Title: Gallus gallus C1q domain-containing protein (C1QTNF3) [R4GKL8]

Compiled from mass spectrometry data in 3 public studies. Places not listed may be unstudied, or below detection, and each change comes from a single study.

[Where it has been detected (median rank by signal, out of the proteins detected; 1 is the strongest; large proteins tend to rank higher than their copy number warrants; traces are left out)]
blood plasma; #140 of 410 (2 studies, 110 to 170)

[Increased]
day 15 vs day 1 of chondrogenic culture [chondrogenic micromass cultures from chicken embryonic limb bud chondroprogenitor cells]: 10× (n=3)
day 6 vs day 1 of chondrogenic culture [chondrogenic micromass cultures from chicken embryonic limb bud chondroprogenitor cells]: 7.7× (n=3)

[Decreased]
severe necrotic enteritis vs control [blood plasma of broiler chickens]: 2.2× (n=9)